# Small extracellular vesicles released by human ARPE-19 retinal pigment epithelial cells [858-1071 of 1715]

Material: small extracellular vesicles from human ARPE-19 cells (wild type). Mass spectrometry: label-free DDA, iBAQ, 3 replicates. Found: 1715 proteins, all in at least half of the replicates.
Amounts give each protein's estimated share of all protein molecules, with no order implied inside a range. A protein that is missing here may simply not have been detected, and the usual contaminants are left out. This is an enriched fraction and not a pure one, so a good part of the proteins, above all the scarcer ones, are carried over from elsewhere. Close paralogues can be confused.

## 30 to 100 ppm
Gene	Accession	Name	Annotated in
ACTR1A/ACTR1B	P61163	Alpha-centractin	cytoplasm and cytoskeleton
ADPGK	Q9BRR6	ADP-dependent glucokinase	secreted
ALDOC	P09972	Fructose-bisphosphate aldolase C	
ANP32B	Q92688	Acidic leucine-rich nuclear phosphoprotein 32 family member B	nucleus and cytoplasm
ARFIP2	P53365	Arfaptin-2	Golgi
ASL	P04424	Argininosuccinate lyase	
ATL3	Q6DD88	Atlastin-3	endoplasmic reticulum
B9D2	Q9BPU9	B9 domain-containing protein 2	cytoplasm and cytoskeleton
BMPR1A	P36894	Bone morphogenetic protein receptor type-1A	cell membrane and cell surface
CADM1	Q9BY67	Cell adhesion molecule 1	cell membrane and synapse
CAPZA1	P52907	F-actin-capping protein subunit alpha-1	cytoplasm and cytoskeleton
CAV2	P51636	Caveolin-2	nucleus and cytoplasm
CKAP4	Q07065	Cytoskeleton-associated protein 4	endoplasmic reticulum and cell membrane
CNN2	Q99439	Calponin-2	
CNN3	Q15417	Calponin-3	
COL12A1	Q99715	Collagen alpha-1(XII) chain	secreted and extracellular space
COL1A1	P02452	Collagen alpha-1(I) chain	secreted and extracellular space
COPG1	Q9Y678	Coatomer subunit gamma-1	cytoplasm and Golgi
CSNK1G3	Q9Y6M4	Casein kinase I isoform gamma-3	cytoplasm
CSRP2	Q16527	Cysteine and glycine-rich protein 2	nucleus
CUL3	Q13618	Cullin-3	nucleus and Golgi
CYB5R3	P00387	NADH-cytochrome b5 reductase 3	endoplasmic reticulum and mitochondrion
CYFIP2	Q96F07	Cytoplasmic FMR1-interacting protein 2	cytoplasm and nucleus
DDAH2	O95865	Putative hydrolase DDAH2	cytoplasm and mitochondrion
DMD	P11532	Dystrophin	cell membrane and sarcolemma
EIF2S2	P20042	Eukaryotic translation initiation factor 2 subunit 2	cytoplasm and cytosol
EIF4E	P06730	Eukaryotic translation initiation factor 4E	cytoplasm and p-body
ERGIC3	Q9Y282	Endoplasmic reticulum-Golgi intermediate compartment protein 3	endoplasmic reticulum and Golgi
F13A1	P00488	Coagulation factor XIII A chain	cytoplasm and secreted
F9	P00740	Coagulation factor IX	secreted
FAM174A	Q8TBP5	Membrane protein FAM174A	membrane
FAP	Q12884	Prolyl endopeptidase FAP	cell surface and cell membrane
FUCA2	Q9BTY2	Plasma alpha-L-fucosidase	secreted
FYN	P06241	Tyrosine-protein kinase Fyn	cytoplasm and nucleus
GMFB	P60983	Glia maturation factor beta	
GPAA1	O43292	GPI-anchor transamidase component GPAA1	endoplasmic reticulum
HABP2	Q14520	Factor VII-activating protease	secreted
HARS1	P12081	Histidine--tRNA ligase, cytoplasmic	cytoplasm
HGFAC	Q04756	Hepatocyte growth factor activator serine protease	secreted
HLA-C	P10321	HLA class I histocompatibility antigen, C alpha chain	cell membrane and endoplasmic reticulum
HNRNPH1	P31943	Heterogeneous nuclear ribonucleoprotein H	nucleus and nucleoplasm
HPCAL1/HPCA	P37235	Hippocalcin-like protein 1	membrane
HPRT1	P00492	Hypoxanthine-guanine phosphoribosyltransferase	cytoplasm
IFT122	Q9HBG6	Intraflagellar transport protein 122 homolog	cell projection and cilium
IFT43	Q96FT9	Intraflagellar transport protein 43 homolog	cytoplasm and cytoskeleton
ITGA7	J3KNV4	Integrin alpha-7	
JAK1	P23458	Tyrosine-protein kinase JAK1	endomembrane system
KIAA1671	Q9BY89	Uncharacterized protein KIAA1671	
KIF5B	P33176	Kinesin-1 heavy chain	cytoplasm and cytoskeleton
KRT7	P08729	Keratin, type II cytoskeletal 7	cytoplasm
LAPTM4A	Q15012	Lysosomal-associated transmembrane protein 4A	endomembrane system
LDLR	P01130	Low-density lipoprotein receptor	cell membrane and membrane
LGALSL	Q3ZCW2	Galectin-related protein	
LSS	P48449	Lanosterol synthase	endoplasmic reticulum
LTBR	P36941	Tumor necrosis factor receptor superfamily member 3	membrane
MAP1LC3B/MAP1LC3B2	Q9GZQ8	Microtubule-associated protein 1 light chain 3 beta	cytoplasmic vesicle and autophagosome membrane
MAPK1	P28482	Mitogen-activated protein kinase 1	cytoplasm and cytoskeleton
MAPRE1	Q15691	Microtubule-associated protein RP/EB family member 1	cytoplasm and cytoskeleton
MASP1	P48740	Mannan-binding lectin serine protease 1	secreted
MFSD11	O43934	UNC93-like protein MFSD11	membrane
MGRN1	O60291	E3 ubiquitin-protein ligase MGRN1	early endosome and cytoplasm
MT-CO2	P00403	Cytochrome c oxidase subunit 2	mitochondrion
MYO5C	Q9NQX4	Unconventional myosin-Vc	
NDFIP1	Q9BT67	NEDD4 family-interacting protein 1	endosome membrane and Golgi
NFASC	O94856	Neurofascin	cell membrane and cell junction
NPEPPS	P55786	Puromycin-sensitive aminopeptidase	cytoplasm and cytosol
NRAS	P01111	GTPase NRas	cell membrane and Golgi
NRSN2	Q9GZP1	Neurensin-2	membrane
NXF1	Q9UBU9	Nuclear RNA export factor 1	nucleus and nucleoplasm
OCLN	Q16625	Occludin	cell membrane and cell junction
OLA1	Q9NTK5	Obg-like ATPase 1	cytoplasm and nucleus
ORAI1	Q96D31	Calcium release-activated calcium channel protein 1	cell membrane and basolateral cell membrane
PCNA	P12004	Proliferating cell nuclear antigen	nucleus
PDIA3	P30101	Protein disulfide-isomerase A3	endoplasmic reticulum and melanosome
PGLS	O95336	6-phosphogluconolactonase	cytoplasm
PHB2	Q99623	Prohibitin-2	mitochondrion and cytoplasm
PIP4K2A	P48426	Phosphatidylinositol 5-phosphate 4-kinase type-2 alpha	cell membrane and nucleus
PKD2	Q13563	Polycystin-2	cell projection and cilium membrane
PLOD1	Q02809	Procollagen-lysine,2-oxoglutarate 5-dioxygenase 1	rough endoplasmic reticulum membrane
PODXL2	Q9NZ53	Podocalyxin-like protein 2	membrane
PPP1CC	P36873	Serine/threonine-protein phosphatase PP1-gamma catalytic subunit	cytoplasm and nucleus
PRPS1/PRPS2	P60891	Ribose-phosphate pyrophosphokinase 1	
PSEN1	P49768	Presenilin-1	endoplasmic reticulum and Golgi
PSG4	Q00888	Pregnancy-specific beta-1-glycoprotein 4	secreted
PSMA2	P25787	Proteasome subunit alpha type-2	cytoplasm and nucleus
PSMA6	P60900	Proteasome subunit alpha type-6	cytoplasm and nucleus
PSMC5	P62195	26S proteasome regulatory subunit 8	cytoplasm and nucleus
PSMD2	Q13200	26S proteasome non-ATPase regulatory subunit 2	
PSMD3	O43242	26S proteasome non-ATPase regulatory subunit 3	
PSME2	Q9UL46	Proteasome activator complex subunit 2	
PTPRE	P23469	Receptor-type tyrosine-protein phosphatase epsilon	cell membrane and cytoplasm
PXDN	Q92626	Peroxidasin homolog	secreted and extracellular space
RAB11FIP1	Q6WKZ4	Rab11 family-interacting protein 1	recycling endosome and cytoplasmic vesicle
RAB23	Q9ULC3	Ras-related protein Rab-23	cell membrane and cytoplasm
RAB31	Q13636	Ras-related protein Rab-31	Golgi and early endosome
RANBP1	P43487	Ran-specific GTPase-activating protein	
RHOB	P62745	Rho-related GTP-binding protein RhoB	late endosome membrane and cell membrane
RPL14	P50914	Large ribosomal subunit protein eL14	cytoplasm
RPL27	P61353	Large ribosomal subunit protein eL27	cytoplasm and cytosol
RPL4	P36578	Large ribosomal subunit protein uL4	cytoplasm
RPS13	P62277	Small ribosomal subunit protein uS15	cytoplasm and nucleus
RPS16	P62249	Small ribosomal subunit protein uS9	cytoplasm and nucleus
RTN1	Q16799	Reticulon-1	endoplasmic reticulum and Golgi
SLC35F2	Q8IXU6	Solute carrier family 35 member F2	membrane
SLC39A10	Q9ULF5	Zinc transporter ZIP10	cell membrane and apical cell membrane
SLC6A8	P48029	Sodium- and chloride-dependent creatine transporter 1	cell membrane and apical cell membrane
SMO	Q99835	Protein smoothened	cell membrane and cell projection
SNTB1	Q13884	Beta-1-syntrophin	cell membrane and sarcolemma
SNTB2	Q13425	Beta-2-syntrophin	membrane and cytoplasmic vesicle
SNX17	Q15036	Sorting nexin-17	cytoplasm and early endosome
SNX27	Q96L92	Sorting nexin-27	early endosome membrane and cytoplasm
SRPRA	P08240	Signal recognition particle receptor subunit alpha	endoplasmic reticulum
STEAP3	Q658P3	Metalloreductase STEAP3	endosome membrane
STIP1	P31948	Stress-induced-phosphoprotein 1	cytoplasm and nucleus
STX5	Q13190	Syntaxin-5	endoplasmic reticulum and Golgi
STX8	Q9UNK0	Syntaxin-8	membrane
STXBP2	Q15833	Syntaxin-binding protein 2	
TES	Q9UGI8	Testin	cytoplasm and cell junction
TM9SF4	Q92544	Transmembrane 9 superfamily member 4	membrane and Golgi
TMED5	Q9Y3A6	Transmembrane emp24 domain-containing protein 5	endoplasmic reticulum and Golgi
TMEM205	Q6UW68	Transmembrane protein 205	membrane
TMEM248	Q9NWD8	Transmembrane protein 248	membrane
TOM1	O60784	Target of Myb1 membrane trafficking protein	cytoplasm and endosome membrane
TRIM4	Q9C037	E3 ubiquitin-protein ligase TRIM4	cytoplasm
TUFM	P49411	Elongation factor Tu, mitochondrial	mitochondrion
UBE2M	P61081	NEDD8-conjugating enzyme Ubc12	
UBXN4	Q92575	UBX domain-containing protein 4	endoplasmic reticulum and nucleus
VPS36	Q86VN1	Vacuolar protein-sorting-associated protein 36	cytoplasm and endosome
WDR19	Q8NEZ3	WD repeat-containing protein 19	cell projection and cilium
ZDHHC20	Q5W0Z9	Palmitoyltransferase ZDHHC20	Golgi and cell membrane
ZDHHC5	Q9C0B5	Palmitoyltransferase ZDHHC5	cell membrane and synapse

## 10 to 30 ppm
Gene	Accession	Protein	Annotated in
ABCC1	P33527	Multidrug resistance-associated protein 1	cell membrane and basolateral cell membrane
ACP1	P24666	Low molecular weight phosphotyrosine protein phosphatase	cytoplasm
ADAM15	Q13444	Disintegrin and metalloproteinase domain-containing protein 15	endomembrane system and cell junction
AIDA	Q96BJ3	Axin interactor, dorsalization-associated protein	
ALDH3A2	P51648	Aldehyde dehydrogenase family 3 member A2	microsome membrane and endoplasmic reticulum
ANGPTL2	Q9UKU9	Angiopoietin-related protein 2	secreted
APOL2	Q9BQE5	Apolipoprotein L2	cytoplasm
ARHGAP17	Q68EM7	Rho GTPase-activating protein 17	membrane and cytoplasm
ARL3	P36405	ADP-ribosylation factor-like protein 3	Golgi and cytoplasm
ARPC1A	Q92747	Actin-related protein 2/3 complex subunit 1A	cytoplasm and cytoskeleton
ASPH	Q12797	Aspartyl/asparaginyl beta-hydroxylase	endoplasmic reticulum and sarcoplasmic reticulum membrane
ATP6V1C1	P21283	V-type proton ATPase subunit C 1	cytoplasmic vesicle and secretory vesicle
BTN2A1	Q7KYR7	Butyrophilin subfamily 2 member A1	membrane
CCM2	Q9BSQ5	Cerebral cavernous malformations 2 protein	cytoplasm
CCN3	P48745	CCN family member 3	secreted and cytoplasm
CHIC2	Q9UKJ5	Cysteine-rich hydrophobic domain-containing protein 2	cell membrane and cytoplasmic vesicle
CHID1	Q9BWS9	Chitinase domain-containing protein 1	secreted and lysosome
CHRDL1	Q9BU40	Chordin-like protein 1	secreted
CILK1	Q9UPZ9	Serine/threonine-protein kinase ICK	nucleus and cytoplasm
CNNM3	Q8NE01	Metal transporter CNNM3	cell membrane
DAD1	P61803	Dolichyl-diphosphooligosaccharide--protein glycosyltransferase subunit DAD1	endoplasmic reticulum
DDX3X/DDX3Y	O00571	ATP-dependent RNA helicase DDX3X	cell membrane and nucleus
DHCR24	Q15392	Delta(24)-sterol reductase	endoplasmic reticulum and Golgi
DNAJB12	Q9NXW2	DnaJ homolog subfamily B member 12	endoplasmic reticulum and nucleus
DNAJB6	O75190	DnaJ homolog subfamily B member 6	cytoplasm and perinuclear region
DUSP3	P51452	Dual specificity protein phosphatase 3	nucleus and cytoplasm
DYNC1H1	Q14204	Cytoplasmic dynein 1 heavy chain 1	cytoplasm and cytoskeleton
EIF6	P56537	Eukaryotic translation initiation factor 6	cytoplasm and nucleus
EMC3	Q9P0I2	ER membrane protein complex subunit 3	endoplasmic reticulum
ESD	P10768	S-formylglutathione hydrolase	cytoplasm and cytoplasmic vesicle
GARS1	P41250	Glycine--tRNA ligase	cytoplasm and cell projection
GOLM1	Q8NBJ4	Golgi membrane protein 1	Golgi
GOLPH3	Q9H4A6	Golgi phosphoprotein 3	Golgi and mitochondrion
HEBP1	Q9NRV9	Heme-binding protein 1	cytoplasm
IGF1R	P08069	Insulin-like growth factor 1 receptor	cell membrane
IMPDH2	P12268	Inosine-5'-monophosphate dehydrogenase 2	cytoplasm and nucleus
KPNA1	P52294	Importin subunit alpha-5	cytoplasm and nucleus
LRRC8A	Q8IWT6	Volume-regulated anion channel subunit LRRC8A	cell membrane and lysosome
MANBA	O00462	Beta-mannosidase	lysosome
MBLAC2	Q68D91	Acyl-coenzyme A thioesterase MBLAC2	endoplasmic reticulum and cell membrane
NARS1	O43776	Asparagine--tRNA ligase, cytoplasmic	cytoplasm
NCS1	P62166	Neuronal calcium sensor 1	Golgi and postsynaptic density
NDRG3	Q9UGV2	Protein NDRG3	
NEDD4L	Q96PU5	E3 ubiquitin-protein ligase NEDD4-like	cytoplasm and Golgi
NSF	P46459	Vesicle-fusing ATPase	cytoplasm
PAFAH1B1	P43034	Platelet-activating factor acetylhydrolase IB subunit beta	cytoplasm and cytoskeleton
PCMT1	P22061	Protein-L-isoaspartate(D-aspartate) O-methyltransferase	cytoplasm and cytosol
PCNX4	Q63HM2	Pecanex-like protein 4	membrane
PCYOX1	Q9UHG3	Prenylcysteine oxidase 1	lysosome
PDIA4	P13667	Protein disulfide-isomerase A4	endoplasmic reticulum and melanosome
PDLIM5	Q96HC4	PDZ and LIM domain protein 5	postsynaptic density and presynapse
PEPD	P12955	Xaa-Pro dipeptidase	
PITPNB	P48739	Phosphatidylinositol transfer protein beta isoform	Golgi and endoplasmic reticulum
PLOD2	E7ETU9	Procollagen-lysine,2-oxoglutarate 5-dioxygenase 2	
PRKACB/PRKACA	P22694	cAMP-dependent protein kinase catalytic subunit beta	cytoplasm and cell membrane
PSMC1	P62191	26S proteasome regulatory subunit 4	cytoplasm and nucleus
PSMD12	O00232	26S proteasome non-ATPase regulatory subunit 12	
PSMD6	Q15008	26S proteasome non-ATPase regulatory subunit 6	
PTPRK	Q15262	Receptor-type tyrosine-protein phosphatase kappa	cell junction and adherens junction
RHOF	Q9HBH0	Rho-related GTP-binding protein RhoF	cell membrane and cytoplasm
RPL10A	P62906	Large ribosomal subunit protein uL1	cytoplasm
RPLP1	P05386	Large ribosomal subunit protein P1	
RPS7	P62081	Small ribosomal subunit protein eS7	cytoplasm and cytoskeleton
RUVBL2	Q9Y230	RuvB-like 2	nucleus and nucleoplasm
SCAMP1	O15126	Secretory carrier-associated membrane protein 1	Golgi and recycling endosome membrane
SCRIB	Q14160	Protein scribble homolog	cell membrane and cell junction
SH3GLB1	Q9Y371	Endophilin-B1	cytoplasm and Golgi
SHMT1	P34896	Serine hydroxymethyltransferase, cytosolic	cytoplasm
SIRPA/SIRPB1	P78324	Tyrosine-protein phosphatase non-receptor type substrate 1	membrane
SNX1	Q13596	Sorting nexin-1	endosome membrane and Golgi
SPTBN1	Q01082	Spectrin beta chain, non-erythrocytic 1	cytoplasm and cytoskeleton
SSBP1	Q04837	Single-stranded DNA-binding protein, mitochondrial	mitochondrion
STX11	O75558	Syntaxin-11	membrane and Golgi
STX12	Q86Y82	Syntaxin-12	endosome membrane and Golgi
STXBP1	P61764	Syntaxin-binding protein 1	cytoplasm and cytosol
SV2A	Q7L0J3	Synaptic vesicle glycoprotein 2A	presynapse and cytoplasmic vesicle
TMEM132A	Q24JP5	Transmembrane protein 132A	Golgi and endoplasmic reticulum
TMEM67	Q5HYA8	Meckelin	cell membrane and endoplasmic reticulum
TMEM87B	Q96K49	Transmembrane protein 87B	Golgi
TNFRSF12A	Q9NP84	Tumor necrosis factor receptor superfamily member 12A	membrane
TUBB6	Q9BUF5	Tubulin beta-6 chain	cytoplasm and cytoskeleton
TXNL1	O43396	Thioredoxin-like protein 1	cytoplasm and nucleus
VDAC1	P21796	Non-selective voltage-gated ion channel VDAC1	mitochondrion and cell membrane